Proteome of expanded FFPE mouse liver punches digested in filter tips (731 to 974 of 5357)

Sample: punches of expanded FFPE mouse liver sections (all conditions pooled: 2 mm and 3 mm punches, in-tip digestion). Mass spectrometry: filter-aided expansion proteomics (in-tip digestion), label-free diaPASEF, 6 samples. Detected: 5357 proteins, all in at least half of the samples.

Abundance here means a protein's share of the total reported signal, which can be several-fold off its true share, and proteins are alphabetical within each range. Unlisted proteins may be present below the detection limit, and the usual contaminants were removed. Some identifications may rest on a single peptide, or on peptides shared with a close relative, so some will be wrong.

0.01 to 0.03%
APOBEC1 complementation factor (A1cf); Acetoacetyl-CoA synthetase (Aacs); Alanine--tRNA ligase, cytoplasmic (Aars1); ATP-binding cassette sub-family C member 2 (Abcc2); Broad substrate specificity ATP-binding cassette transporter ABCG2 (Abcg2); Actin-related protein 2 (Actr2); Actin-related protein 3 (Actr3); N-acyl-aromatic-L-amino acid amidohydrolase (carboxylate-forming) (Acy3); Aldehyde dehydrogenase family 16 member A1 (Aldh16a1); Succinate-semialdehyde dehydrogenase, mitochondrial (Aldh5a1); Annexin A4 (Anxa4); Aldehyde oxidase 1 (Aox1); AP-2 complex subunit beta (Ap2b1); AP-2 complex subunit mu (Ap2m1); AP-2 complex subunit sigma (Ap2s1); Acylamino-acid-releasing enzyme (Apeh); DNA repair nuclease/redox regulator APEX1 (Apex1); Coatomer subunit delta (Arcn1); Rho GDP-dissociation inhibitor 1 (Arhgdia); Actin-related protein 2/3 complex subunit 1B (Arpc1b); Actin-related protein 2/3 complex subunit 2 (Arpc2); Arsenite methyltransferase (As3mt); ATPase family AAA domain-containing protein 3A (Atad3a); Bifunctional purine biosynthesis protein ATIC (Atic); Phospholipid-transporting ATPase 11C (Atp11c); Beta-2-microglobulin (B2m); B-cell receptor-associated protein 31 (Bcap31); Bridge-like lipid transfer protein family member 1 (Bltp1).
Basigin (Bsg); Protein BUD31 homolog (Bud31); F-actin-capping protein subunit beta (Capzb); CDK5 regulatory subunit-associated protein 2 (Cdk5rap2); Choline/ethanolaminephosphotransferase 1 (Cept1); Ceramide synthase 2 (Cers2); Cofilin-2 (Cfl2); CDGSH iron-sulfur domain-containing protein 1 (Cisd1); ATP-dependent Clp protease proteolytic subunit, mitochondrial (Clpp); Clathrin light chain B (Cltb); UMP-CMP kinase (Cmpk1); Cytosolic non-specific dipeptidase (Cndp2); Protein canopy homolog 2 (Cnpy2); Centriolin (Cntrl); Copine-3 (Cpne3); Peroxisomal carnitine O-octanoyltransferase (Crot); Catenin alpha-1 (Ctnna1); Cathepsin B (Ctsb); Cathepsin Z (Ctsz); Protein CutA (Cuta); Leukotriene-B4 omega-hydroxylase 3 (Cyp4f14); DNA damage-binding protein 1 (Ddb1); ATP-dependent RNA helicase DDX1 (Ddx1); Deoxyribose-phosphate aldolase (Dera); 2-oxoadipate dehydrogenase complex component E1 (Dhtkd1); ATP-dependent RNA helicase DHX29 (Dhx29); DnaJ homolog subfamily B member 11 (Dnajb11); Aspartyl aminopeptidase (Dnpep).
Desmoplakin (Dsp); Dystonin (Dst); Destrin (Dstn); Cytoplasmic dynein 1 heavy chain 1 (Dync1h1); Enoyl-CoA delta isomerase 2 (Eci2); Eukaryotic translation initiation factor 2 subunit 1 (Eif2s1); Eukaryotic translation initiation factor 2 subunit 3, X-linked (Eif2s3x); Eukaryotic translation initiation factor 3 subunit A (Eif3a); Eukaryotic translation initiation factor 3 subunit B (Eif3b); Eukaryotic translation initiation factor 3 subunit E (Eif3e); Eukaryotic translation initiation factor 3 subunit G (Eif3g); Eukaryotic translation initiation factor 5 (Eif5); Eukaryotic translation initiation factor 6 (Eif6); Very long chain fatty acid elongase 2 (Elovl2); Endonuclease G, mitochondrial (Endog); Endoplasmic reticulum aminopeptidase 1 (Erap1); Endoplasmic reticulum resident protein 29 (Erp29); Persulfide dioxygenase ETHE1, mitochondrial (Ethe1); Exostosin-like 3 (Extl3); Fatty-acid amide hydrolase 1 (Faah); Oxaloacetate tautomerase Fahd2a, mitochondrial (Fahd2a); Phenylalanine--tRNA ligase alpha subunit (Farsa); Phenylalanine--tRNA ligase beta subunit (Farsb); rRNA 2'-O-methyltransferase fibrillarin (Fbl); Ferrochelatase, mitochondrial (Fech); Fibrinogen gamma chain (Fgg); FGGY carbohydrate kinase domain-containing protein (Fggy); Filamin-A (Flna).
Ferritin heavy chain (Fth1); Ras GTPase-activating protein-binding protein 1 (G3bp1); UDP-glucose 4-epimerase (Gale); Galactokinase (Galk1); Vitamin D-binding protein (Gc); Guanine deaminase (Gda); Glutathione hydrolase 6 (Ggt6); Glyoxalase domain-containing protein 4 (Glod4); Glutaminase liver isoform, mitochondrial (Gls2); Guanine nucleotide-binding protein G(i) subunit alpha-2 (Gnai2); Guanine nucleotide-binding protein G(I)/G(S)/G(T) subunit beta-2 (Gnb2); Bifunctional UDP-N-acetylglucosamine 2-epimerase/N-acetylmannosamine kinase (Gne); Glycerol-3-phosphate dehydrogenase, mitochondrial (Gpd2); Alanine aminotransferase 2 (Gpt2); Phospholipid hydroperoxide glutathione peroxidase GPX4 (Gpx4); Glutathione reductase, mitochondrial (Gsr); Glutathione S-transferase Mu 6 (Gstm6); Histidine--tRNA ligase, cytoplasmic (Hars1); Heme-binding protein 1 (Hebp1); Signal peptide peptidase (Hm13); High mobility group protein B1 (Hmgb1); Heterogeneous nuclear ribonucleoprotein M (Hnrnpm); Hemopexin (Hpx); Estradiol 17-beta-dehydrogenase 11 (Hsd17b11); (3R)-3-hydroxyacyl-CoA dehydrogenase (Hsd17b8); Isoleucine--tRNA ligase, mitochondrial (Iars2); Indoleamine 2,3-dioxygenase 2 (Ido2); Interferon-inducible GTPase 1 (Iigp1).
Lysine--tRNA ligase (Kars1); Far upstream element-binding protein 2 (Khsrp); Importin subunit beta-1 (Kpnb1); L-2-hydroxyglutarate dehydrogenase, mitochondrial (L2hgdh); Serine beta-lactamase-like protein LACTB, mitochondrial (Lactb); Lysosome-associated membrane glycoprotein 2 (Lamp2); Plastin-2 (Lcp1); Phospholysine phosphohistidine inorganic pyrophosphate phosphatase (Lhpp); Lamin-B1 (Lmnb1); Lamin-B2 (Lmnb2); Lon protease homolog 2, peroxisomal (Lonp2); Prolow-density lipoprotein receptor-related protein 1 (Lrp1); Leucine-rich PPR motif-containing protein, mitochondrial (Lrpprc); S-adenosylmethionine synthase isoform type-2 (Mat2a); DNA replication licensing factor MCM4 (Mcm4); Monoglyceride lipase (Mgll); MLX-interacting protein (Mlxip); Malonyl-CoA decarboxylase, mitochondrial (Mlycd); Mannose-P-dolichol utilization defect 1 protein (Mpdu1); Methylthioribose-1-phosphate isomerase (Mri1); Cytochrome c oxidase subunit 1 (Mtco1); NADH-ubiquinone oxidoreductase chain 4 (Mtnd4); Major urinary protein 2 (Mup2); Myosin light polypeptide 6 (Myl6); Unconventional myosin-Ib (Myo1b); Asparagine--tRNA ligase, cytoplasmic (Nars1); BOS complex subunit NCLN (Ncln); NADH dehydrogenase [ubiquinone] 1 beta subcomplex subunit 11, mitochondrial (Ndufb11).
NADH dehydrogenase [ubiquinone] 1 beta subcomplex subunit 3 (Ndufb3); NADH dehydrogenase [ubiquinone] 1 beta subcomplex subunit 4 (Ndufb4); NADH dehydrogenase [ubiquinone] 1 beta subcomplex subunit 6 (Ndufb6); NADH dehydrogenase [ubiquinone] 1 beta subcomplex subunit 7 (Ndufb7); NADH dehydrogenase [ubiquinone] 1 beta subcomplex subunit 8, mitochondrial (Ndufb8); NADH dehydrogenase [ubiquinone] flavoprotein 2, mitochondrial (Ndufv2); Nucleoside diphosphate kinase A (Nme1); Glycylpeptide N-tetradecanoyltransferase 1 (Nmt1); Nucleophosmin (Npm1); Nardilysin (Nrdc); Dynamin-like GTPase OPA1, mitochondrial (Opa1); Ubiquitin thioesterase OTUB1 (Otub1); Platelet-activating factor acetylhydrolase 2, cytoplasmic (Pafah2); Membrane progesterone receptor epsilon (Paqr9); Programmed cell death 6-interacting protein (Pdcd6ip); Pyruvate dehydrogenase E1 component subunit beta, mitochondrial (Pdhb); Pyruvate dehydrogenase protein X component, mitochondrial (Pdhx); Protein disulfide-isomerase A5 (Pdia5); Xaa-Pro dipeptidase (Pepd); 6-phosphofructo-2-kinase/fructose-2,6-bisphosphatase 1 (Pfkfb1); Pyruvate kinase PKM (Pkm); Plakophilin-4 (Pkp4); Plectin (Plec); N-fatty-acyl-amino acid synthase/hydrolase PM20D1 (Pm20d1); Mitochondrial-processing peptidase subunit beta (Pmpcb); Serum paraoxonase/arylesterase 1 (Pon1); Serine/threonine-protein phosphatase PP1-alpha catalytic subunit (Ppp1ca); Peroxiredoxin-4 (Prdx4).
Hydroxyproline dehydrogenase (Prodh2); Pre-mRNA-processing factor 19 (Prpf19); Ribose-phosphate pyrophosphokinase 1 (Prps1); Proteasome subunit alpha type-2 (Psma2); Proteasome subunit alpha type-3 (Psma3); Proteasome subunit alpha type-5 (Psma5); Proteasome subunit alpha type-6 (Psma6); Proteasome subunit beta type-4 (Psmb4); Proteasome subunit beta type-5 (Psmb5); Proteasome subunit beta type-7 (Psmb7); 26S proteasome regulatory subunit 7 (Psmc2); 26S proteasome regulatory subunit 6B (Psmc4); 26S proteasome regulatory subunit 10B (Psmc6); 26S proteasome non-ATPase regulatory subunit 1 (Psmd1); 26S proteasome non-ATPase regulatory subunit 13 (Psmd13); 26S proteasome non-ATPase regulatory subunit 3 (Psmd3); 26S proteasome non-ATPase regulatory subunit 7 (Psmd7); Proteasome activator complex subunit 2 (Psme2); N-acetyltaurine hydrolase (Pter); Prostaglandin reductase-3 (Ptgr3); Tyrosine-protein phosphatase non-receptor type 23 (Ptpn23); Glutamine--tRNA ligase (Qars1); Ras-related protein Rab-11B (Rab11b); Ras-related protein Rab-14 (Rab14); Ras-related protein Rab-7a (Rab7a); GTP-binding nuclear protein Ran (Ran); Ras-related protein Rap-1A (Rap1a); RNA-binding protein 39 (Rbm39).
Oligoribonuclease, mitochondrial (Rexo2); Regulator of microtubule dynamics protein 1 (Rmdn1); Regulator of microtubule dynamics protein 2 (Rmdn2); Large ribosomal subunit protein uL22 (Rpl17); Large ribosomal subunit protein eL36 (Rpl36); Small ribosomal subunit protein eS12 (Rps12); Small ribosomal subunit protein eS17 (Rps17); Small ribosomal subunit protein eS24 (Rps24); Sorting and assembly machinery component 50 homolog (Samm50); Selenocysteine lyase (Scly); Vesicle-trafficking protein SEC22b (Sec22b); Protein transport protein Sec31A (Sec31a); Translocation protein SEC63 homolog (Sec63); SERPINE1 mRNA-binding protein 1 (Serbp1); Alpha-1-antitrypsin 1-1 (Serpina1a); Serine/threonine-protein kinase SIK3 (Sik3); Solute carrier family 22 member 1 (Slc22a1); Mitochondrial glutamate carrier 1 (Slc25a22); U1 small nuclear ribonucleoprotein A (Snrpa); Small nuclear ribonucleoprotein E (Snrpe); Signal peptidase complex subunit 2 (Spcs2); Spectrin beta chain, non-erythrocytic 1 (Sptbn1); Serine/arginine-rich splicing factor 1 (Srsf1); Serine/arginine-rich splicing factor 3 (Srsf3); Serine/arginine-rich splicing factor 4 (Srsf4); Hsc70-interacting protein (St13); Metalloreductase STEAP4 (Steap4); Stomatin-like protein 2, mitochondrial (Stoml2).
Stonin-2 (Ston2); Heterogeneous nuclear ribonucleoprotein Q (Syncrip); Synaptojanin-2-binding protein (Synj2bp); Mitochondrial import inner membrane translocase subunit Tim8 A (Timm8a1); Talin-1 (Tln1); Calcium load-activated calcium channel (Tmco1); Transmembrane protein 33 (Tmem33); Thiopurine S-methyltransferase (Tpmt); Alpha-tocopherol transfer protein (Ttpa); Thioredoxin-like protein 1 (Txnl1); Thioredoxin reductase 1, cytoplasmic (Txnrd1); Thioredoxin reductase 2, mitochondrial (Txnrd2); UDP-glucose:glycoprotein glucosyltransferase 1 (Uggt1); 2-oxo-4-hydroxy-4-carboxy-5-ureidoimidazoline decarboxylase (Urad); Vinculin (Vcl); Non-selective voltage-gated ion channel VDAC2 (Vdac2); Vacuolar protein sorting-associated protein 29 (Vps29); Y-box-binding protein 1 (Ybx1); 14-3-3 protein theta (Ywhaq); Zinc finger matrin-type protein 1 (Zmat1).